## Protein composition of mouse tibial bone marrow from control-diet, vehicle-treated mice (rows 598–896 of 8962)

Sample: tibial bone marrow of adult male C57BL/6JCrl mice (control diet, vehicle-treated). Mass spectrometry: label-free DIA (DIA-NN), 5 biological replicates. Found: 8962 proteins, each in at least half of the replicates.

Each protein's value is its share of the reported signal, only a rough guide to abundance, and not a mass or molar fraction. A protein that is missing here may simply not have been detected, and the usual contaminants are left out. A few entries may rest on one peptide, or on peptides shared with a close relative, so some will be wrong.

598. Banf1 – Barrier-to-autointegration factor: 0.018%
599. Vdac3 – Non-selective voltage-gated ion channel VDAC3: 0.018%
600. Elavl1 – ELAV-like protein 1: 0.018%
601. Dut – Deoxyuridine 5'-triphosphate nucleotidohydrolase: 0.018%
602. Gcn1 – Stalled ribosome sensor GCN1: 0.018%
603. Stxbp2 – Syntaxin-binding protein 2: 0.018%
604. Ndufv1 – NADH dehydrogenase [ubiquinone] flavoprotein 1, mitochondrial: 0.018%
605. Rpn2 – Dolichyl-diphosphooligosaccharide--protein glycosyltransferase subunit 2: 0.017%
606. Pitpnb – Phosphatidylinositol transfer protein beta isoform: 0.017%
607. Dhx9 – RNA helicase: 0.017%
608. Hck – Tyrosine-protein kinase HCK: 0.017%
609. Capns1 – Calpain small subunit 1: 0.017%
610. Dynll1 – Dynein light chain 1, cytoplasmic: 0.017%
611. Tcerg1 – Transcription elongation regulator 1: 0.017%
612. Uqcrc1 – Cytochrome b-c1 complex subunit 1, mitochondrial: 0.017%
613. Alad – Delta-aminolevulinic acid dehydratase: 0.017%
614. Bpgm – Bisphosphoglycerate mutase: 0.017%
615. Glrx – Glutaredoxin-1: 0.017%
616. Pnpo – Pyridoxine-5'-phosphate oxidase: 0.017%
617. Uba6 – Ubiquitin-like modifier-activating enzyme 6: 0.017%
618. Eif3f – Eukaryotic translation initiation factor 3 subunit F: 0.017%
619. Naca – Nascent polypeptide-associated complex subunit alpha, muscle-specific form: 0.017%
620. U2af2 – Splicing factor U2AF 65 kDa subunit: 0.017%
621. Atp5pd – ATP synthase peripheral stalk subunit d, mitochondrial: 0.017%
622. Gda – Guanine deaminase: 0.017%
623. Uqcrfs1 – Cytochrome b-c1 complex subunit Rieske, mitochondrial: 0.017%
624. Kctd12 – Potassium channel tetramerisation domain containing 12: 0.017%
625. Hmgn2 – Non-histone chromosomal protein HMG-17: 0.017%
626. Psmd13 – 26S proteasome non-ATPase regulatory subunit 13: 0.017%
627. Rrm1 – Ribonucleoside-diphosphate reductase large subunit: 0.017%
628. Mcm7 – DNA replication licensing factor MCM7: 0.016%
629. Atp5mg – ATP synthase F(0) complex subunit g, mitochondrial: 0.016%
630. Acadl – Long-chain specific acyl-CoA dehydrogenase, mitochondrial: 0.016%
631. Ssb – Lupus La protein homolog: 0.016%
632. Serbp1 – SERPINE1 mRNA-binding protein 1: 0.016%
633. Cyc1 – Cytochrome c1, heme protein, mitochondrial: 0.016%
634. Api5 – Apoptosis inhibitor 5: 0.016%
635. Appl1 – DCC-interacting protein 13-alpha: 0.016%
636. Akr1a1 – Aldo-keto reductase family 1 member A1: 0.016%
637. Hexb – Beta-hexosaminidase subunit beta: 0.016%
638. Actn3 – Alpha-actinin-3: 0.016%
639. Asah1 – Acid ceramidase: 0.016%
640. Mif – Macrophage migration inhibitory factor: 0.016%
641. Hnrnpul2 – Heterogeneous nuclear ribonucleoprotein U-like protein 2: 0.016%
642. Ptma – Prothymosin alpha: 0.016%
643. Sar1a – small monomeric GTPase: 0.016%
644. Uqcrc2 – Cytochrome b-c1 complex subunit 2, mitochondrial: 0.016%
645. Arl8b – ADP-ribosylation factor-like protein 8B: 0.016%
646. Esd – S-formylglutathione hydrolase: 0.016%
647. Ppp1r7 – Protein phosphatase 1 regulatory subunit 7: 0.016%
648. Add2 – Beta-adducin: 0.016%
649. Adpgk – ADP-dependent glucokinase: 0.016%
650. Selenbp1 – Methanethiol oxidase: 0.016%
651. Fam107b – Protein FAM107B: 0.016%
652. Atp5if1 – ATPase inhibitor, mitochondrial: 0.016%
653. Ctsc – Dipeptidyl peptidase 1: 0.016%
654. Etfb – Electron transfer flavoprotein subunit beta: 0.016%
655. Hcls1 – Hematopoietic lineage cell-specific protein: 0.016%
656. Shmt2 – Serine hydroxymethyltransferase, mitochondrial: 0.016%
657. F13a1 – Coagulation factor XIII A chain: 0.016%
658. Slk – STE20-like serine/threonine-protein kinase: 0.016%
659. Rnh1 – Ribonuclease inhibitor: 0.015%
660. Lgals9 – Galectin-9: 0.015%
661. Ptpa – Serine/threonine-protein phosphatase 2A activator: 0.015%
662. Abcb6 – ATP-binding cassette sub-family B member 6: 0.015%
663. Isg15 – Ubiquitin-like protein ISG15: 0.015%
664. Cpne3 – Copine-3: 0.015%
665. Atp2a3 – Calcium-transporting ATPase: 0.015%
666. Lmna – Prelamin-A/C: 0.015%
667. Spr – Sepiapterin reductase: 0.015%
668. Psma3 – Proteasome subunit alpha type-3: 0.015%
669. Ctsa – Lysosomal protective protein: 0.015%
670. Cse1l – Exportin-2: 0.015%
671. Raly – RNA-binding protein Raly: 0.015%
672. Myh11 – Myosin, heavy polypeptide 11, smooth muscle: 0.015%
673. U2af1 – Splicing factor U2AF 35 kDa subunit: 0.015%
674. Txnl1 – Thioredoxin-like protein 1: 0.015%
675. Rtn3 – Reticulon-3: 0.015%
676. Septin8 – Septin-8: 0.015%
677. Tmed10 – Transmembrane emp24 domain-containing protein 10: 0.015%
678. Snd1 – Staphylococcal nuclease domain-containing protein 1: 0.015%
679. Impdh2 – Inosine-5'-monophosphate dehydrogenase 2: 0.015%
680. Nars1 – Asparagine--tRNA ligase, cytoplasmic: 0.015%
681. Atp6v1a – V-type proton ATPase catalytic subunit A: 0.015%
682. Grb2 – Growth factor receptor-bound protein 2: 0.015%
683. Bsg – Basigin: 0.015%
684. Hexa – Beta-hexosaminidase subunit alpha: 0.015%
685. Ifitm3 – Interferon-induced transmembrane protein 3: 0.015%
686. Eif4a3 – Eukaryotic initiation factor 4A-III: 0.015%
687. Ogdh – 2-oxoglutarate dehydrogenase complex component E1: 0.015%
688. Reep5 – Receptor expression-enhancing protein: 0.015%
689. Gne – Bifunctional UDP-N-acetylglucosamine 2-epimerase/N-acetylmannosamine kinase: 0.014%
690. Arf4 – ADP-ribosylation factor 4: 0.014%
691. Psmc2 – 26S proteasome regulatory subunit 7: 0.014%
692. Ncf2 – Neutrophil cytosol factor 2: 0.014%
693. Psme2 – Proteasome activator complex subunit 2: 0.014%
694. Psmd2 – 26S proteasome non-ATPase regulatory subunit 2: 0.014%
695. Mios – GATOR2 complex protein MIOS: 0.014%
696. Fkbp5 – Peptidyl-prolyl cis-trans isomerase FKBP5: 0.014%
697. Eif4b – Eukaryotic translation initiation factor 4B: 0.014%
698. Txndc17 – Thioredoxin domain-containing protein 17: 0.014%
699. Rab1a – RAB1A, member RAS oncogene family: 0.014%
700. Camk2d – Calcium/calmodulin-dependent protein kinase type II subunit delta: 0.014%
701. Srrm2 – Serine/arginine repetitive matrix protein 2: 0.014%
702. Psmd3 – 26S proteasome non-ATPase regulatory subunit 3: 0.014%
703. St13 – Hsc70-interacting protein: 0.014%
704. Prpf19 – Pre-mRNA-processing factor 19: 0.014%
705. Manf – Mesencephalic astrocyte-derived neurotrophic factor: 0.014%
706. Psmb1 – Proteasome subunit beta type-1: 0.014%
707. Pak2 – Serine/threonine-protein kinase PAK 2: 0.014%
708. Ifi47 – GTP-binding protein: 0.014%
709. Plbd1 – Phospholipase B-like: 0.014%
710. Gabarapl2 – Gamma-aminobutyric acid receptor-associated protein-like 2: 0.014%
711. Gyg1 – glycogenin glucosyltransferase: 0.014%
712. G3bp1 – Ras GTPase-activating protein-binding protein 1: 0.014%
713. Alyreffm1 – RIKEN cDNA 4931428L18 gene: 0.014%, detected in 3 of 5
714. Uqcr10 – Cytochrome b-c1 complex subunit 9: 0.014%
715. Etfa – Electron transfer flavoprotein subunit alpha, mitochondrial: 0.014%
716. Ighm – Immunoglobulin heavy constant mu: 0.014%
717. Thumpd3 – tRNA (guanine(6)-N(2))-methyltransferase THUMP3: 0.014%
718. Dlst – Dihydrolipoyllysine-residue succinyltransferase component of 2-oxoglutarate dehydrogenase complex, mitochondrial: 0.014%
719. Hp1bp3 – Heterochromatin protein 1-binding protein 3: 0.014%
720. Snrpa – U1 small nuclear ribonucleoprotein A: 0.014%
721. Acat1 – Acetyl-CoA acetyltransferase, mitochondrial: 0.014%
722. Cat – Catalase: 0.014%
723. Psmd12 – 26S proteasome non-ATPase regulatory subunit 12: 0.014%
724. Atp1a1 – Sodium/potassium-transporting ATPase subunit alpha-1: 0.014%
725. Ppp2cb – Serine/threonine-protein phosphatase 2A catalytic subunit beta isoform: 0.014%
726. Hemgn – Hemogen: 0.014%
727. Lypla2 – Acyl-protein thioesterase 2: 0.014%
728. Ganab – Neutral alpha-glucosidase AB: 0.014%
729. Prkcsh – Glucosidase 2 subunit beta: 0.014%
730. Iws1 – Protein IWS1 homolog: 0.014%
731. Eif3e – Eukaryotic translation initiation factor 3 subunit E: 0.014%
732. Anxa11 – Annexin A11: 0.014%
733. Psmc1 – 26S proteasome regulatory subunit 4: 0.014%
734. Dbi – Acyl-CoA-binding protein: 0.013%
735. Psmd11 – 26S proteasome non-ATPase regulatory subunit 11: 0.013%
736. Ndufa4 – Cytochrome c oxidase subunit NDUFA4: 0.013%
737. Eif2s2 – Eukaryotic translation initiation factor 2 subunit 2: 0.013%
738. Ddx21 – Nucleolar RNA helicase 2: 0.013%
739. Ptbp3 – Polypyrimidine tract-binding protein 3: 0.013%
740. Rab5c – Ras-related protein Rab-5C: 0.013%
741. Lars1 – Leucine--tRNA ligase, cytoplasmic: 0.013%
742. Eif4e – Eukaryotic translation initiation factor 4E: 0.013%
743. Picalm – Phosphatidylinositol-binding clathrin assembly protein: 0.013%
744. Hspa14 – Heat shock 70 kDa protein 14: 0.013%
745. Phf2 – Lysine-specific demethylase PHF2: 0.013%
746. Arfip1 – Arfaptin-1: 0.013%
747. Trim28 – Transcription intermediary factor 1-beta: 0.013%
748. Snrnp70 – U1 small nuclear ribonucleoprotein 70 kDa: 0.013%
749. Eif3b – Eukaryotic translation initiation factor 3 subunit B: 0.013%
750. Hnrnph1 – Heterogeneous nuclear ribonucleoprotein H: 0.013%
751. Mad2l1 – Mitotic spindle assembly checkpoint protein MAD2A: 0.013%
752. Rpl37a – Large ribosomal subunit protein eL43: 0.013%
753. Ahsg – Alpha-2-HS-glycoprotein: 0.013%
754. Capg – Capping actin protein, gelsolin like: 0.013%
755. Dld – Dihydrolipoyl dehydrogenase, mitochondrial: 0.013%
756. Eif4h – Eukaryotic translation initiation factor 4H: 0.013%
757. Cdk1 – Cyclin-dependent kinase 1: 0.013%
758. Tmem14c – Transmembrane protein 14C: 0.013%
759. H1-0 – Histone H1.0: 0.013%
760. Tecr – Very-long-chain enoyl-CoA reductase: 0.013%
761. Idh3a – Isocitrate dehydrogenase [NAD] subunit alpha, mitochondrial: 0.013%
762. Ist1 – IST1 homolog: 0.013%
763. Stat5a – Signal transducer and activator of transcription 5A: 0.013%
764. Has1 – Hyaluronan synthase 1: 0.013%
765. Eif2s3x – Eukaryotic translation initiation factor 2 subunit 3, X-linked: 0.013%
766. Syk – Tyrosine-protein kinase SYK: 0.013%
767. Surf4 – Surfeit locus protein 4: 0.013%
768. Pds5a – Sister chromatid cohesion protein PDS5 homolog A: 0.013%
769. Tgm2 – Protein-glutamine gamma-glutamyltransferase 2: 0.013%
770. Cdc37 – Hsp90 co-chaperone Cdc37: 0.013%
771. Ilk – Scaffold protein ILK: 0.013%
772. Vamp8 – Vesicle-associated membrane protein 8: 0.013%
773. Aldh9a1 – 4-trimethylaminobutyraldehyde dehydrogenase: 0.013%
774. Idh3b – Isocitrate dehydrogenase: 0.013%
775. Actr1a – Alpha-centractin: 0.013%
776. Ybx1 – Y-box-binding protein 1: 0.012%
777. Ppid – Peptidyl-prolyl cis-trans isomerase D: 0.012%
778. Sarnp – SAP domain-containing ribonucleoprotein: 0.012%
779. Gclm – Glutamate--cysteine ligase regulatory subunit: 0.012%
780. Mydgf – Myeloid-derived growth factor: 0.012%
781. Twf2 – Twinfilin-2: 0.012%
782. Ruvbl1 – RuvB-like 1: 0.012%
783. Gm2a – Ganglioside GM2 activator: 0.012%
784. Psmd14 – 26S proteasome non-ATPase regulatory subunit 14: 0.012%
785. Cd44 – CD44 antigen: 0.012%
786. Dlat – Dihydrolipoyllysine-residue acetyltransferase component of pyruvate dehydrogenase complex, mitochondrial: 0.012%
787. Ldb3 – LIM domain binding 3: 0.012%
788. Acaa2 – 3-ketoacyl-CoA thiolase, mitochondrial: 0.012%
789. Eif3k – Eukaryotic translation initiation factor 3 subunit K: 0.012%
790. Sdhb – Succinate dehydrogenase [ubiquinone] iron-sulfur subunit, mitochondrial: 0.012%
791. Glrx3 – Glutaredoxin-3: 0.012%
792. Ldhb – L-lactate dehydrogenase B chain: 0.012%
793. Ipo5 – Importin-5: 0.012%
794. Suclg1 – Succinate--CoA ligase [ADP/GDP-forming] subunit alpha, mitochondrial: 0.012%
795. Psmc3 – 26S proteasome regulatory subunit 6A: 0.012%
796. Gatd3 – Glutamine amidotransferase-like class 1 domain-containing protein 3, mitochondrial: 0.012%
797. Rad17 – Cell cycle checkpoint protein RAD17: 0.012%
798. Ap2m1 – AP-2 complex subunit mu: 0.012%
799. Nasp – Nuclear autoantigenic sperm protein: 0.012%
800. Ly75 – Lymphocyte antigen 75: 0.012%
801. Sptb – Spectrin beta chain: 0.012%
802. Uqcrb – Cytochrome b-c1 complex subunit 7: 0.012%
803. Rbbp4 – Histone-binding protein RBBP4: 0.012%
804. H2-Q10 – H-2 class I histocompatibility antigen, Q10 alpha chain: 0.012%
805. Gpd1 – Glycerol-3-phosphate dehydrogenase [NAD(+)], cytoplasmic: 0.012%
806. Mapkapk2 – MAP kinase-activated protein kinase 2: 0.012%
807. Trim33 – E3 ubiquitin-protein ligase TRIM33: 0.012%
808. Ap2s1 – AP-2 complex subunit sigma: 0.012%
809. Eif3l – Eukaryotic translation initiation factor 3 subunit L: 0.012%
810. Arhgap1 – Rho GTPase-activating protein 1: 0.012%
811. Prkacb – cAMP-dependent protein kinase catalytic subunit beta: 0.012%
812. Septin2 – Septin-2: 0.012%
813. Tpt1 – Translationally-controlled tumor protein: 0.012%
814. Cyb5a – Cytochrome b5: 0.012%
815. Dnmt1 – DNA (cytosine-5)-methyltransferase 1: 0.012%
816. Sptbn1 – Spectrin beta chain, non-erythrocytic 1: 0.012%
817. Aars1 – Alanine--tRNA ligase, cytoplasmic: 0.012%
818. Capn1 – Calpain-1 catalytic subunit: 0.012%
819. Uqcrq – Cytochrome b-c1 complex subunit 8: 0.012%
820. Top2b – DNA topoisomerase 2-beta: 0.012%
821. Ndufs1 – NADH-ubiquinone oxidoreductase 75 kDa subunit, mitochondrial: 0.012%
822. Impa1 – Inositol monophosphatase 1: 0.012%
823. Fkbp4 – Peptidyl-prolyl cis-trans isomerase FKBP4: 0.012%
824. Pdgfrb – Platelet-derived growth factor receptor beta: 0.012%
825. Smc2 – Structural maintenance of chromosomes protein 2: 0.012%
826. Eif3i – Eukaryotic translation initiation factor 3 subunit I: 0.012%
827. Septin7 – Septin-7: 0.012%
828. Pcyox1 – Prenylcysteine oxidase 1: 0.012%
829. Psip1 – PC4 and SFRS1-interacting protein: 0.011%
830. Tufm – Elongation factor Tu, mitochondrial: 0.011%
831. Dnajc8 – DnaJ homolog subfamily C member 8: 0.011%
832. Got1 – Aspartate aminotransferase, cytoplasmic: 0.011%
833. Caprin1 – Caprin-1: 0.011%
834. Tpp2 – Tripeptidyl-peptidase 2: 0.011%
835. Myh13 – Myosin, heavy polypeptide 13, skeletal muscle: 0.011%
836. Atp6v1b2 – V-type proton ATPase subunit B, brain isoform: 0.011%
837. Ddt – D-dopachrome decarboxylase: 0.011%
838. Slc3a2 – Amino acid transporter heavy chain SLC3A2: 0.011%
839. Csnk2b – Casein kinase II subunit beta: 0.011%
840. Atp6v0c – V-type proton ATPase 16 kDa proteolipid subunit c: 0.011%
841. Mapk14 – Mitogen-activated protein kinase 14: 0.011%
842. Pld4 – 5'-3' exonuclease PLD4: 0.011%
843. Lipa – Lysosomal acid lipase/cholesteryl ester hydrolase: 0.011%
844. Mob1b/Mob1a – MOB kinase activator 1B: 0.011%
845. Rab27a – Ras-related protein Rab-27A: 0.011%
846. Pitpna – Phosphatidylinositol transfer protein alpha isoform: 0.011%
847. Mki67 – Proliferation marker protein Ki-67: 0.011%
848. Mcm4 – DNA replication licensing factor MCM4: 0.011%
849. Kars1 – Lysine--tRNA ligase: 0.011%
850. Mybbp1a – Myb-binding protein 1A: 0.011%
851. Psmb9 – Proteasome subunit beta: 0.011%
852. Cyb5r3 – NADH-cytochrome b5 reductase 3: 0.011%
853. Bin2 – Bridging integrator 2: 0.011%
854. Pdhb – Pyruvate dehydrogenase E1 component subunit beta, mitochondrial: 0.011%
855. Rad23b – UV excision repair protein RAD23 homolog B: 0.011%
856. Rpa1 – Replication protein A 70 kDa DNA-binding subunit: 0.011%
857. Pdia4 – Protein disulfide-isomerase A4: 0.011%
858. Spcs2 – Signal peptidase complex subunit 2: 0.011%
859. Mtpn – Myotrophin: 0.011%
860. Arl6ip5 – PRA1 family protein 3: 0.011%
861. Ube2l6 – Ubiquitin/ISG15-conjugating enzyme E2 L6: 0.011%
862. Rbm14 – RNA-binding protein 14: 0.011%
863. Lrg1 – Leucine-rich HEV glycoprotein: 0.011%
864. Bcap31 – B-cell receptor-associated protein 31: 0.011%
865. Fbn1 – Fibrillin-1: 0.011%
866. Efhd2 – EF hand domain containing 2: 0.011%
867. Bzw1 – eIF5-mimic protein 2: 0.011%
868. Copb2 – Coatomer subunit beta': 0.011%
869. Sord – Sorbitol dehydrogenase: 0.011%
870. Tpp1 – Tripeptidyl-peptidase 1: 0.011%
871. Chi3l1 – Chitinase-3-like protein 1: 0.011%
872. Naga – Alpha-N-acetylgalactosaminidase: 0.011%
873. Txnrd2 – thioredoxin-disulfide reductase: 0.011%
874. Ugp2 – UTP--glucose-1-phosphate uridylyltransferase: 0.011%
875. Psmd8 – 26S proteasome non-ATPase regulatory subunit 8: 0.011%
876. Zmpste24 – CAAX prenyl protease 1 homolog: 0.011%
877. Usp5 – Ubiquitin carboxyl-terminal hydrolase 5: 0.011%
878. Ptprc – Receptor-type tyrosine-protein phosphatase C: 0.011%
879. Sumo1 – Small ubiquitin-related modifier 1: 0.011%
880. Sf3b1 – Splicing factor 3b, subunit 1: 0.011%
881. Eif3c – Eukaryotic translation initiation factor 3 subunit C: 0.011%
882. Dpysl2 – Dihydropyrimidinase-related protein 2: 0.011%
883. Casp3 – Caspase-3: 0.011%
884. Dhx15 – ATP-dependent RNA helicase DHX15: 0.011%
885. Erh – Enhancer of rudimentary homolog: 0.011%
886. Psmc4 – 26S proteasome regulatory subunit 6B: 0.011%
887. Polr2e – DNA-directed RNA polymerases I, II, and III subunit RPABC1: 0.011%
888. Igkc – Immunoglobulin kappa constant: 0.011%
889. Ehd1 – EH domain-containing protein 1: 0.011%
890. Spta1 – Spectrin alpha chain, erythrocytic 1: 0.011%
891. Sars1 – Serine--tRNA ligase, cytoplasmic: 0.011%
892. Gars1 – Glycine--tRNA ligase: 0.011%
893. Ssrp1 – FACT complex subunit SSRP1: 0.011%
894. Kng1 – Kininogen-1: 0.011%
895. Rbm8a – RNA-binding protein 8A: 0.01%
896. Mta2 – Metastasis-associated protein MTA2: 0.01%